**Mus musculus Armadillo repeat-containing protein 3 (Armc3)**

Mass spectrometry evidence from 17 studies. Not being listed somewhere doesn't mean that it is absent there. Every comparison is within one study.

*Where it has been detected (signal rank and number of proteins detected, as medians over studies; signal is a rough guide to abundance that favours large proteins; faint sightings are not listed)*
- gastrocnemius muscle  no. 940 of 3000 (2 studies, 820 to 1100)
- sperm  no. 1300 of 4600 (2 studies, 840 to 1700)
- round spermatids  no. 1700 of 6100 (2 studies, 1400 to 2100)
- testis  no. 1800 of 5200 (7 studies, 810 to 7000)
- tendon  no. 1400 of 2300 (1 study)
- bone marrow  no. 2700 of 6200 (1 study)

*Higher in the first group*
- round spermatids vs late diplotene spermatocytes — sorted male germ cells from mouse testis — 2.4x (n=3)

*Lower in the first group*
- Tmem232 knockout vs wild type — sperm from the cauda epididymis of 8-week-old male mice — 4.1x (n=3)
- human aromatase overexpression (AROM+) vs wild type — testis of 11-month-old male mice — 1.9x (n=3)